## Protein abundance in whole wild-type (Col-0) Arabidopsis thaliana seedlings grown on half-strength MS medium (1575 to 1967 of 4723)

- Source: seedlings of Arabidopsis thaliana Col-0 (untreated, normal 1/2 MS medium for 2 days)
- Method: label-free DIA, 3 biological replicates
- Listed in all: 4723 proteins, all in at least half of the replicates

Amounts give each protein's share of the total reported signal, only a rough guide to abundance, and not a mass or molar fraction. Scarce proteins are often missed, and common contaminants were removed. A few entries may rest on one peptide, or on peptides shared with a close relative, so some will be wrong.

rank,symbol,name,amount (ppm),found in
1575,PFK1,ATP-dependent 6-phosphofructokinase 1,31,3/3
1576,VLN2,Villin-2,31,3/3
1577,At2g05830,Methylthioribose-1-phosphate isomerase,31,3/3
1578,At3g23600,Dienelactone hydrolase domain-containing protein,31,3/3
1579,PYR1,Abscisic acid receptor PYR1,31,3/3
1580,At3g09350,Fes1A,31,3/3
1581,DGR2,"Protein DUF642 L-GALACTONO-1,4-LACTONE-RESPONSIVE GENE 2",31,3/3
1582,At1g33811,GDSL esterase/lipase At1g33811,31,3/3
1583,AT5G16660.1,,31,3/3
1584,IGMT1,Indole glucosinolate O-methyltransferase 1,31,3/3
1585,At3g57890,TBCC domain-containing protein 1,31,3/3
1586,At1g04420,Aldo/keto reducatase family protein,31,3/3
1587,NOP5-2,Probable nucleolar protein 5-2,30,3/3
1588,At2g30620,Histone H1.2,30,3/3
1589,CSY2,"Citrate synthase 2, peroxisomal",30,3/3
1590,At1g28680,(thale cress) hypothetical protein,30,3/3
1591,At1g56700,"Peptidase C15, pyroglutamyl peptidase I-like protein",30,3/3
1592,PROC1,Pyrroline-5-carboxylate reductase,30,3/3
1593,CCT4,T-complex protein 1 subunit delta,30,3/3
1594,HIR3,Hypersensitive-induced response protein 3,30,3/3
1595,RIN1,RuvB-like protein 1,30,3/3
1596,MMT1,Methionine S-methyltransferase,30,3/3
1597,At4g28400,Probable protein phosphatase 2C 58,30,3/3
1598,SKD1,Protein SUPPRESSOR OF K(+) TRANSPORT GROWTH DEFECT 1,30,3/3
1599,SRK2G,Serine/threonine-protein kinase SRK2G,30,3/3
1600,GET3A,ATPase GET3A,30,3/3
1601,GMII,Alpha-mannosidase 2,30,3/3
1602,AT5G14030.1,,30,3/3
1603,MPPalpha2,"Probable mitochondrial-processing peptidase subunit alpha-2, chloroplastic/mitochondrial",30,3/3
1604,At5g66420,AT5g66420/K1F13_7,30,3/3
1605,APP2,Aminopeptidase P2,30,3/3
1606,UBP6,Ubiquitin carboxyl-terminal hydrolase 6,30,3/3
1607,CRA1,12S seed storage protein CRA1,30,3/3
1608,OST1A,Dolichyl-diphosphooligosaccharide--protein glycosyltransferase subunit 1A,30,3/3
1609,CYS4,Cysteine proteinase inhibitor 4,30,3/3
1610,XYLA,Xylose isomerase,30,3/3
1611,HSP70-17,Heat shock 70 kDa protein 17,30,3/3
1612,ndhI,"NAD(P)H-quinone oxidoreductase subunit I, chloroplastic",30,3/3
1613,At3g03980,"NADPH-dependent aldehyde reductase-like protein, chloroplastic",29,3/3
1614,CYP97C1,"Carotene epsilon-monooxygenase, chloroplastic",29,3/3
1615,At1g47710,Serpin-ZX,29,3/3
1616,CYP97A3,"Protein LUTEIN DEFICIENT 5, chloroplastic",29,3/3
1617,At5g43830,DUF3700 domain-containing protein,29,3/3
1618,GRF11,14-3-3-like protein GF14 omicron,29,3/3
1619,ARGAH2,"Arginase 2, chloroplastic/mitochondrial",29,3/3
1620,GYRA,"DNA gyrase subunit A, chloroplastic/mitochondrial",29,3/3
1621,At5g11810,Uncharacterized protein,29,3/3
1622,CPK3,Calcium-dependent protein kinase 3,29,3/3
1623,CPK6,Calcium-dependent protein kinase 6,29,3/3
1624,VDAC4,Mitochondrial outer membrane protein porin 4,29,3/3
1625,DEGP8,"Protease Do-like 8, chloroplastic",29,3/3
1626,LHCA5,"Photosystem I chlorophyll a/b-binding protein 5, chloroplastic",29,3/3
1627,At3g12080,Uncharacterized protein At3g12080,29,3/3
1628,At2g32240,At2g32240/F22D22.1,29,3/3
1629,UGT88A1,UDP-glycosyltransferase 88A1,29,3/3
1630,AT3G04260.1,,29,3/3
1631,PIP1-2,Aquaporin PIP1-2,29,3/3
1632,At5g46580,"Pentatricopeptide repeat-containing protein At5g46580, chloroplastic",29,3/3
1633,RPL6C,Large ribosomal subunit protein eL6x,29,3/3
1634,NCL,Sodium/calcium exchanger NCL,29,3/3
1635,AT3G22950.1,,29,3/3
1636,AMC4,Metacaspase-4,29,3/3
1637,MVP1,Inactive GDSL esterase/lipase-like protein 25,29,3/3
1638,RPS3C,Small ribosomal subunit protein uS3x,29,3/3
1639,NEET,CDGSH iron-sulfur domain-containing protein NEET,29,3/3
1640,RPS26B,Small ribosomal subunit protein eS26z,29,3/3
1641,CSN4,COP9 signalosome complex subunit 4,29,3/3
1642,NRPB3,"DNA-directed RNA polymerases II, IV and V subunit 3",29,3/3
1643,PYRB,"Aspartate carbamoyltransferase, chloroplastic",29,3/3
1644,At3g07010,Probable pectate lyase 8,29,3/3
1645,NMT3,Phosphoethanolamine N-methyltransferase 3,29,3/3
1646,RH7,DEAD-box ATP-dependent RNA helicase 7,29,3/3
1647,At5g24490,30S ribosomal protein,28,3/3
1648,PTP1,Protein-tyrosine-phosphatase PTP1,28,3/3
1649,At1g01170,(thale cress) hypothetical protein,28,3/3
1650,UEV1C,Ubiquitin-conjugating enzyme E2 variant 1C,28,3/3
1651,EIF2B,Eukaryotic translation initiation factor 2 subunit beta,28,3/3
1652,SC35,Serine/arginine-rich splicing factor SC35,28,3/3
1653,HEMA1,"Glutamyl-tRNA reductase 1, chloroplastic",28,3/3
1654,At1g41830,AT1G41830 protein,28,3/3
1655,At5g48960,"HAD-superfamily hydrolase, subfamily IG, 5'-nucleotidase",28,3/3
1656,GDPDL4,Glycerophosphodiester phosphodiesterase GDPDL4,28,3/3
1657,At5g38520,AB hydrolase-1 domain-containing protein,28,3/3
1658,At4g17560,Large ribosomal subunit protein bL19cz,28,3/3
1659,AT1G09850.1,,28,3/3
1660,ISS1,Aromatic aminotransferase ISS1,28,3/3
1661,SPP2,Probable sucrose-phosphatase 2,28,3/3
1662,SS1,"Starch synthase 1, chloroplastic/amyloplastic",28,3/3
1663,TRZ2,"tRNase Z TRZ2, chloroplastic",28,3/3
1664,ISA3,"Isoamylase 3, chloroplastic",28,3/3
1665,ABCE2,ABC transporter E family member 2,28,3/3
1666,At4g25900,glucose-6-phosphate 1-epimerase,28,3/3
1667,At2g25500,Maf-like protein,28,3/3
1668,LEA14,Probable desiccation-related protein LEA14,28,3/3
1669,OXP1,5-oxoprolinase 1,28,3/3
1670,F3H,"Naringenin,2-oxoglutarate 3-dioxygenase",28,3/3
1671,PDIL2-3,Protein disulfide-isomerase 2-3,28,3/3
1672,GGCT2;3,Gamma-glutamylcyclotransferase 2-3,28,3/3
1673,At2g21530,At2g21530,28,3/3
1674,SDC,Serine decarboxylase,28,3/3
1675,At1g55450,S-adenosyl-L-methionine-dependent methyltransferases superfamily protein,28,3/3
1676,PEX11E,Peroxisomal membrane protein 11E,28,3/3
1677,CAD1,Probable cinnamyl alcohol dehydrogenase 1,28,3/3
1678,CHLG,"Chlorophyll synthase, chloroplastic",28,3/3
1679,SAL1,"3'(2'),5'-bisphosphate nucleotidase 1",28,3/3
1680,ISPE,"4-diphosphocytidyl-2-C-methyl-D-erythritol kinase, chloroplastic",28,3/3
1681,HEL,Hevein-like preproprotein,27,3/3
1682,PAE3,Pectin acetylesterase 3,27,3/3
1683,At1g78850,EP1-like glycoprotein 3,27,3/3
1684,U2B'',U2 small nuclear ribonucleoprotein B'',27,3/3
1685,HTH,Protein HOTHEAD,27,3/3
1686,STN8,"Serine/threonine-protein kinase STN8, chloroplastic",27,3/3
1687,NDC1,"Alternative NAD(P)H-ubiquinone oxidoreductase C1, chloroplastic/mitochondrial",27,3/3
1688,KIN14A,Kinesin-like protein KIN-14A,27,3/3
1689,IPS2,Inositol-3-phosphate synthase isozyme 2,27,3/3
1690,MSBP1,Membrane steroid-binding protein 1,27,3/3
1691,FTRA2,"Ferredoxin-thioredoxin reductase subunit A2, chloroplastic",27,3/3
1692,At3g59780,Rhodanese/Cell cycle control phosphatase superfamily protein,27,3/3
1693,BRR2A,DExH-box ATP-dependent RNA helicase DExH12,27,3/3
1694,At1g18270,Ketose-bisphosphate aldolase class-II family protein,27,3/3
1695,At5g38830,"Cysteine--tRNA ligase 2, cytoplasmic",27,3/3
1696,SCPL34,Serine carboxypeptidase-like 34,27,3/3
1697,LHCB4.3,"Chlorophyll a-b binding protein CP29.3, chloroplastic",27,3/3
1698,CYP97B3,"Cytochrome P450 97B3, chloroplastic",27,3/3
1699,HEXO3,Beta-hexosaminidase 3,27,3/3
1700,CSN8,COP9 signalosome complex subunit 8,27,3/3
1701,DWF5,7-dehydrocholesterol reductase,27,3/3
1702,TIP2-2,Probable aquaporin TIP2-2,27,3/3
1703,RPS24B,Small ribosomal subunit protein eS24y,27,3/3
1704,BSK1,Serine/threonine-protein kinase BSK1,27,3/3
1705,SPS1,Sucrose-phosphate synthase 1,27,3/3
1706,ATJ2,Chaperone protein dnaJ 2,27,3/3
1707,UGT73C6,UDP-glycosyltransferase 73C6,27,3/3
1708,At5g57460,AT5G57460 protein,27,3/3
1709,CCT6B,T-complex protein 1 subunit zeta 2,27,3/3
1710,VIP1,Inositol hexakisphosphate and diphosphoinositol-pentakisphosphate kinase VIP1,27,3/3
1711,TAF15B,Transcription initiation factor TFIID subunit 15b,27,3/3
1712,PGPS1,"CDP-diacylglycerol--glycerol-3-phosphate 3-phosphatidyltransferase 1, chloroplastic/mitochondrial",27,3/3
1713,AP4M,AP-4 complex subunit mu,27,3/3
1714,FKBP20-2,"Peptidyl-prolyl cis-trans isomerase FKBP20-2, chloroplastic",27,3/3
1715,TIM23-2,Mitochondrial import inner membrane translocase subunit TIM23-2,26,3/3
1716,FACT,Fatty alcohol:caffeoyl-CoA acyltransferase,26,3/3
1717,LPA1,"Protein LOW PSII ACCUMULATION 1, chloroplastic",26,3/3
1718,At2g47970,NPL4-like protein 2,26,3/3
1719,APR2,"5'-adenylylsulfate reductase 2, chloroplastic",26,3/3
1720,CYP19-4,Peptidyl-prolyl cis-trans isomerase CYP19-4,26,3/3
1721,RPL28A,Large ribosomal subunit protein eL28z,26,3/3
1722,At3g59020,Importin beta-like SAD2 homolog,26,3/3
1723,PFP-ALPHA2,Pyrophosphate--fructose 6-phosphate 1-phosphotransferase subunit alpha 2,26,3/3
1724,At2g37690,phosphoribosylaminoimidazole carboxylase,26,3/3
1725,At4g24920,SecE/sec61-gamma protein transport protein,26,3/3
1726,PMP22,Peroxisomal membrane protein PMP22,26,2/3
1727,SOT18,Cytosolic sulfotransferase 18,26,3/3
1728,DUT,Deoxyuridine 5'-triphosphate nucleotidohydrolase,26,3/3
1729,At5g19050,Uncharacterized protein,26,3/3
1730,RABH1B,Ras-related protein RABH1b,26,3/3
1731,CYS5,Cysteine proteinase inhibitor 5,26,3/3
1732,G6PD1,"Glucose-6-phosphate 1-dehydrogenase 1, chloroplastic",26,3/3
1733,rpoC1,DNA-directed RNA polymerase subunit beta',26,3/3
1734,MVD1,"Diphosphomevalonate decarboxylase MVD1, peroxisomal",26,3/3
1735,Y3IP1,"Ycf3-interacting protein 1, chloroplastic",26,3/3
1736,At1g65560,Zinc-binding dehydrogenase family protein,26,3/3
1737,RPL18,Large ribosomal subunit protein uL18c,26,3/3
1738,At5g47890,NADH dehydrogenase [ubiquinone] 1 alpha subcomplex subunit 2,26,3/3
1739,UBP12,Ubiquitin C-terminal hydrolase 12,26,3/3
1740,RFS6,Probable galactinol--sucrose galactosyltransferase 6,26,3/3
1741,rps14,Small ribosomal subunit protein uS14c,26,3/3
1742,U2AF65A,Splicing factor U2af large subunit A,26,3/3
1743,GGT3,Glutathione hydrolase 3,26,3/3
1744,RH38,DEAD-box ATP-dependent RNA helicase 38,26,3/3
1745,AT1G20225.1,,26,3/3
1746,At1g11930,Pyridoxal phosphate homeostasis protein,25,3/3
1747,At5g03900,"Uncharacterized protein At5g03900, chloroplastic",25,3/3
1748,FER,Receptor-like protein kinase FERONIA,25,3/3
1749,RH39,DEAD-box ATP-dependent RNA helicase 39,25,3/3
1750,CRRSP38,Cysteine-rich repeat secretory protein 38,25,3/3
1751,TGD2,"Protein TRIGALACTOSYLDIACYLGLYCEROL 2, chloroplastic",25,3/3
1752,GDPDL1,Glycerophosphodiester phosphodiesterase GDPDL1,25,3/3
1753,RPP1C,Large ribosomal subunit protein P1y,25,3/3
1754,FDH,3-ketoacyl-CoA synthase 10,25,3/3
1755,OVA5,"Lysine--tRNA ligase, chloroplastic/mitochondrial",25,3/3
1756,BT1,"Adenine nucleotide transporter BT1, chloroplastic/mitochondrial",25,3/3
1757,At3g55605,At3g55605,25,3/3
1758,At5g56260,Putative 4-hydroxy-4-methyl-2-oxoglutarate aldolase 3,25,3/3
1759,HCF173,"Protein HIGH CHLOROPHYLL FLUORESCENCE PHENOTYPE 173, chloroplastic",25,3/3
1760,VLN4,Villin-4,25,3/3
1761,SRK2D,Serine/threonine-protein kinase SRK2D,25,3/3
1762,At1g53070,Lectin-like protein At1g53070,25,3/3
1763,SCPL29,Serine carboxypeptidase-like 29,25,3/3
1764,At5g17670,GPI inositol-deacylase,25,3/3
1765,OTU1,OVARIAN TUMOR DOMAIN-containing deubiquitinating enzyme 1,25,3/3
1766,At5g10780,ER membrane protein complex subunit 4,25,3/3
1767,ATR1,NADPH--cytochrome P450 reductase 1,25,3/3
1768,ndhK,"NAD(P)H-quinone oxidoreductase subunit K, chloroplastic",25,3/3
1769,GLPK,Glycerol kinase,25,3/3
1770,PBP2,PYK10-binding protein 2,25,3/3
1771,CAD5,Cinnamyl alcohol dehydrogenase 5,25,3/3
1772,AT4G10750.1,,25,3/3
1773,AT4G17100.1,,25,3/3
1774,RPS31,Small ribosomal subunit protein bTHXc,25,3/3
1775,AT5G38530.1,,25,3/3
1776,AARE,Acylamino-acid-releasing enzyme,25,3/3
1777,FKBP19,"Peptidyl-prolyl cis-trans isomerase FKBP19, chloroplastic",25,3/3
1778,At3g04600,"Tryptophan--tRNA ligase, cytoplasmic",24,3/3
1779,At1g13690,(thale cress) hypothetical protein,24,3/3
1780,UBC18,Probable ubiquitin-conjugating enzyme E2 18,24,3/3
1781,RH47,"DEAD-box ATP-dependent RNA helicase 47, mitochondrial",24,3/3
1782,STR16,"Thiosulfate sulfurtransferase 16, chloroplastic",24,3/3
1783,At4g13180,Uncharacterized protein,24,3/3
1784,BGLU31,Beta-glucosidase 31,24,3/3
1785,TKL-2,"Transketolase-2, chloroplastic",24,3/3
1786,PER57,Peroxidase 57,24,3/3
1787,At5g53850,Probable bifunctional methylthioribulose-1-phosphate dehydratase/enolase-phosphatase E1,24,3/3
1788,RECA,"DNA repair protein recA homolog 1, chloroplastic",24,3/3
1789,At2g34560,(thale cress) hypothetical protein,24,3/3
1790,AT4G38350.1,,24,3/3
1791,At2g36835,(thale cress) hypothetical protein,24,3/3
1792,CCOAOMT1,Caffeoyl-CoA O-methyltransferase 1,24,3/3
1793,At2g38710,Uncharacterized protein At2g38710,24,3/3
1794,At5g10830,(thale cress) hypothetical protein,24,3/3
1795,At2g21620,(thale cress) hypothetical protein,24,3/3
1796,At2g29340,Tropinone reductase homolog At2g29340,24,3/3
1797,RPS7,Small ribosomal subunit protein uS7m,24,3/3
1798,FKBP18,"Peptidyl-prolyl cis-trans isomerase FKBP18, chloroplastic",24,3/3
1799,TMN9,Transmembrane 9 superfamily member 9,24,3/3
1800,MBD10,Methyl-CpG-binding domain-containing protein 10,24,3/3
1801,LTPG5,Non-specific lipid transfer protein GPI-anchored 5,24,3/3
1802,AT2G37970.1,,24,3/3
1803,ABCG35,ABC transporter G family member 35,24,3/3
1804,CBSDUF1,DUF21 domain-containing protein At4g14240,24,3/3
1805,RPS13,Small ribosomal subunit protein uS13c,24,3/3
1806,PP2AA3,Serine/threonine-protein phosphatase 2A 65 kDa regulatory subunit A gamma isoform,24,3/3
1807,PP2A1,Serine/threonine-protein phosphatase PP2A-1 catalytic subunit,24,3/3
1808,At3g58470,Protein-lysine N-methyltransferase At3g58470,24,3/3
1809,At1g65230,"Transmembrane protein, putative (DUF2358)",24,3/3
1810,OMR1,"Threonine dehydratase biosynthetic, chloroplastic",24,3/3
1811,CYP20-1,Peptidyl-prolyl cis-trans isomerase CYP20-1,24,3/3
1812,UGT75C1,UDP-glycosyltransferase 75C1,24,3/3
1813,UPL3,E3 ubiquitin-protein ligase UPL3,23,3/3
1814,ABCF1,ABC transporter F family member 1,23,3/3
1815,At5g38940,Germin-like protein subfamily 1 member 11,23,3/3
1816,At1g54220,"Dihydrolipoyllysine-residue acetyltransferase component 3 of pyruvate dehydrogenase complex, mitochondrial",23,3/3
1817,At1g50380,Prolyl endopeptidase,23,3/3
1818,At1g52600,Signal peptidase complex catalytic subunit SEC11,23,3/3
1819,At4g29680,Alkaline-phosphatase-like family protein,23,3/3
1820,At2g20920,(thale cress) hypothetical protein,23,3/3
1821,At1g16350,Inosine-5'-monophosphate dehydrogenase 2,23,3/3
1822,OVA4,"Tryptophan--tRNA ligase, chloroplastic/mitochondrial",23,3/3
1823,BSK2,Serine/threonine-protein kinase BSK2,23,3/3
1824,At1g62640,"Beta-ketoacyl-[acyl-carrier-protein] synthase III, chloroplastic",23,3/3
1825,At5g16590,Probable inactive receptor kinase At5g16590,23,3/3
1826,LOX1,Linoleate 9S-lipoxygenase 1,23,3/3
1827,At3g15090,AT3g15090/K15M2_24,23,3/3
1828,APF2,Aspartyl protease family protein 2,23,3/3
1829,IMPA4,Importin subunit alpha-4,23,3/3
1830,PHB2,"Prohibitin-2, mitochondrial",23,3/3
1831,PAS2,Very-long-chain (3R)-3-hydroxyacyl-CoA dehydratase PASTICCINO 2,23,3/3
1832,PER3,Peroxidase 3,23,3/3
1833,PURU2,"Formyltetrahydrofolate deformylase 2, mitochondrial",23,3/3
1834,PDH-E1 BETA,"Pyruvate dehydrogenase E1 component subunit beta-2, chloroplastic",23,3/3
1835,DEGP5,"Protease Do-like 5, chloroplastic",23,3/3
1836,GGH2,Gamma-glutamyl hydrolase 2,23,3/3
1837,TPL,Protein TOPLESS,23,3/3
1838,BRO1,Vacuolar-sorting protein BRO1,23,3/3
1839,JAL20,Jacalin-related lectin 20,23,3/3
1840,PSY1,"Phytoene synthase 1, chloroplastic",23,3/3
1841,At4g16380,Heavy metal transport/detoxification superfamily protein,23,3/3
1842,RPT2,Root phototropism protein 2,23,3/3
1843,At5g11680,Classical AGP protein,23,3/3
1844,ARD3,Acireductone dioxygenase 3,23,3/3
1845,PDIL1-3,Protein disulfide isomerase-like 1-3,23,3/3
1846,IMPL1,"Phosphatase IMPL1, chloroplastic",23,3/3
1847,PTAC14,Protein PLASTID TRANSCRIPTIONALLY ACTIVE 14,23,3/3
1848,CLPP3,"ATP-dependent Clp protease proteolytic subunit 3, chloroplastic",23,3/3
1849,At5g66470,"GTPase ERA-like, chloroplastic",23,3/3
1850,EMB2768,"Tyrosine--tRNA ligase, chloroplastic/mitochondrial",23,3/3
1851,rpoC2,DNA-directed RNA polymerase subunit beta'',23,3/3
1852,At3g20790,NAD(P)-binding Rossmann-fold superfamily protein,23,3/3
1853,PYD1,"Dihydropyrimidine dehydrogenase (NADP(+)), chloroplastic",23,3/3
1854,APS4,"ATP sulfurylase 4, chloroplastic",23,3/3
1855,At1g27020,2-oxoadipate dioxygenase/decarboxylase,23,2/3
1856,At5g66590,(thale cress) hypothetical protein,23,3/3
1857,AT5G43960.1,,23,3/3
1858,CHUP1,"Protein CHUP1, chloroplastic",23,3/3
1859,At2g25950,PITH domain protein (DUF1000),23,3/3
1860,At2g25970,K Homology domain-containing protein,22,3/3
1861,EIF4B2,Eukaryotic translation initiation factor 4B2,22,3/3
1862,RIBA1,"Bifunctional riboflavin biosynthesis protein RIBA 1, chloroplastic",22,3/3
1863,rpoB,DNA-directed RNA polymerase subunit beta,22,3/3
1864,At2g39670,Radical SAM superfamily protein,22,3/3
1865,At2g37400,Uncharacterized protein,22,3/3
1866,TH1,"Thiamine biosynthetic bifunctional enzyme TH1, chloroplastic",22,3/3
1867,PGDH3,"D-3-phosphoglycerate dehydrogenase 3, chloroplastic",22,3/3
1868,D14,Strigolactone esterase D14,22,3/3
1869,CHI-B,Basic endochitinase B,22,3/3
1870,PLGG1,"Plastidal glycolate/glycerate translocator 1, chloroplastic",22,3/3
1871,At5g63440,UPF0235 protein At5g63440,22,3/3
1872,AATP2,"ADP,ATP carrier protein 2, chloroplastic",22,3/3
1873,At1g75680,Endoglucanase 10,22,3/3
1874,OST1B,Dolichyl-diphosphooligosaccharide--protein glycosyltransferase subunit 1B,22,3/3
1875,IF3-2,"Translation initiation factor IF3-2, chloroplastic",22,3/3
1876,At5g23920,DUF7733 domain-containing protein,22,3/3
1877,PGLP2,Phosphoglycolate phosphatase 2,22,3/3
1878,FTSH11,"ATP-dependent zinc metalloprotease FTSH 11, chloroplastic/mitochondrial",22,3/3
1879,PMD2,Peroxisomal and mitochondrial division factor 2,22,3/3
1880,GGAT2,Glutamate--glyoxylate aminotransferase 2,22,3/3
1881,IDH5,"Isocitrate dehydrogenase [NAD] catalytic subunit 5, mitochondrial",22,3/3
1882,FLAP1,"FLUCTUATING-LIGHT-ACCLIMATION protein 1, chloroplastic",22,3/3
1883,UXS1,UDP-glucuronic acid decarboxylase 1,22,3/3
1884,ERD15,Protein EARLY RESPONSIVE TO DEHYDRATION 15,22,3/3
1885,PDX2,Probable pyridoxal 5'-phosphate synthase subunit PDX2,22,3/3
1886,AGD5,ADP-ribosylation factor GTPase-activating protein AGD5,22,3/3
1887,At2g25830,Probable transcriptional regulatory protein At2g25830,22,3/3
1888,DSP4,"Phosphoglucan phosphatase DSP4, chloroplastic",22,3/3
1889,At5g14590,"Isocitrate dehydrogenase [NADP], chloroplastic/mitochondrial",22,3/3
1890,At3g02420,AT3g02420/F16B3_5,22,3/3
1891,RPL17,Large ribosomal subunit protein bL17c,22,3/3
1892,At1g72640,At1g72640,22,3/3
1893,At3g18410,NADH dehydrogenase [ubiquinone] 1 beta subcomplex subunit 10-B,22,3/3
1894,UGT76B1,UDP-glycosyltransferase 76B1,22,2/3
1895,PBB1,Proteasome subunit beta type-7-A,22,3/3
1896,KING1,SNF1-related protein kinase regulatory subunit gamma-1,22,3/3
1897,AMPD,AMP deaminase,22,3/3
1898,At3g58660,(thale cress) hypothetical protein,22,3/3
1899,CYP28,"Peptidyl-prolyl cis-trans isomerase CYP28, chloroplastic",22,3/3
1900,At3g15980,Coatomer subunit beta'-3,22,3/3
1901,At4g32590,2Fe-2S ferredoxin-type domain-containing protein,22,3/3
1902,STN7,"Serine/threonine-protein kinase STN7, chloroplastic",21,3/3
1903,At3g51730,Pulmonary surfactant-associated protein B,21,3/3
1904,RABA4A,Ras-related protein RABA4a,21,3/3
1905,EMB2369,"Leucine--tRNA ligase, chloroplastic/mitochondrial",21,3/3
1906,KDSB,"3-deoxy-manno-octulosonate cytidylyltransferase, mitochondrial",21,3/3
1907,RABE1E,Ras-related protein RABE1e,21,3/3
1908,At5g39080,Uncharacterized protein,21,3/3
1909,PP2AA2,Serine/threonine-protein phosphatase 2A 65 kDa regulatory subunit A beta isoform,21,3/3
1910,EMB1796,"Pentatricopeptide repeat-containing protein At3g49240, mitochondrial",21,3/3
1911,At4g34290,(thale cress) hypothetical protein,21,3/3
1912,CDKA-1,Cyclin-dependent kinase A-1,21,3/3
1913,SCPL24,Serine carboxypeptidase 24,21,3/3
1914,ABCB28,ABC transporter B family member 28,21,3/3
1915,VHA-H,V-type proton ATPase subunit H,21,3/3
1916,NIFS1,"Cysteine desulfurase, mitochondrial",21,3/3
1917,AT5G03880.1,,21,2/3
1918,DRP3B,Dynamin-related protein 3B,21,3/3
1919,TIF4A-2,Eukaryotic initiation factor 4A-2,21,3/3
1920,At4g29270,Acid phosphatase,21,3/3
1921,At3g05230,Signal peptidase complex subunit 3A,21,3/3
1922,At2g35040,MGS-like domain-containing protein,21,3/3
1923,DRT102,DNA damage-repair/toleration protein DRT102,21,3/3
1924,PER23,Peroxidase 23,21,3/3
1925,TGG4,Myrosinase 4,21,3/3
1926,At1g12800,Uncharacterized protein At1g12800,21,3/3
1927,ERDJ2A,DnaJ protein ERDJ2A,21,3/3
1928,SDH2-1,"Succinate dehydrogenase [ubiquinone] iron-sulfur subunit 1, mitochondrial",21,3/3
1929,At2g33255,Haloacid dehalogenase-like hydrolase domain-containing protein At2g33255,21,3/3
1930,AT3G07480.1,,21,3/3
1931,S-ACP-DES5,"Stearoyl-[acyl-carrier-protein] 9-desaturase 5, chloroplastic",21,3/3
1932,At5g40190,RNA ligase/cyclic nucleotide phosphodiesterase family protein,21,3/3
1933,AT4G29520.1,,21,3/3
1934,ndhU,"NAD(P)H-quinone oxidoreductase subunit U, chloroplastic",21,3/3
1935,MIK2,MDIS1-interacting receptor like kinase 2,21,3/3
1936,SR34,Serine/arginine-rich-splicing factor SR34,21,3/3
1937,FPGS1,Folylpolyglutamate synthase,21,3/3
1938,TMN12,Transmembrane 9 superfamily member 12,21,3/3
1939,At3g21600,Senescence/dehydration-associated protein-like protein,21,3/3
1940,CUL2,Cullin-2,21,3/3
1941,PFD2,Prefoldin subunit 2,21,3/3
1942,PPR336,Small ribosomal subunit protein mS86 (rPPR1),21,3/3
1943,CER26,Protein ECERIFERUM 26,21,3/3
1944,At5g10290,Probable LRR receptor-like serine/threonine-protein kinase At5g10290,21,3/3
1945,AL4,PHD finger protein ALFIN-LIKE 4,21,3/3
1946,At1g27030,2-oxoadipate dioxygenase/decarboxylase,21,3/3
1947,AGD6,Probable ADP-ribosylation factor GTPase-activating protein AGD6,21,3/3
1948,ARA1,L-arabinokinase,20,3/3
1949,UGT75D1,UDP-glycosyltransferase 75D1,20,3/3
1950,At5g23400,(thale cress) hypothetical protein,20,3/3
1951,At5g61240,Cf-5 disease resistance protein-like,20,3/3
1952,At1g27530,Ubiquitin-fold modifier-conjugating enzyme 1,20,3/3
1953,At3g07470,DUF538 family protein,20,3/3
1954,At5g62930,GDSL esterase/lipase At5g62930,20,3/3
1955,UMK3,UMP-CMP kinase 3,20,3/3
1956,CDKC-1,Cyclin-dependent kinase C-1,20,3/3
1957,CPA,N-carbamoylputrescine amidase,20,3/3
1958,ARP4,Actin-related protein 4,20,3/3
1959,PYD3,Beta-ureidopropionase,20,3/3
1960,SEC23F,Protein transport protein SEC23 F,20,3/3
1961,SRP-54C,Signal recognition particle subunit SRP54 3,20,3/3
1962,COG0212,5-formyltetrahydrofolate cyclo-ligase-like protein COG0212,20,3/3
1963,COV1,Protein CONTINUOUS VASCULAR RING 1,20,3/3
1964,FAR5,Probable fatty acyl-CoA reductase 5,20,3/3
1965,FIP1,GEM-like protein 1,20,3/3
1966,At1g79010,"NADH dehydrogenase [ubiquinone] iron-sulfur protein 8-A, mitochondrial",20,3/3
1967,RD21C,Probable cysteine protease RD21C,20,3/3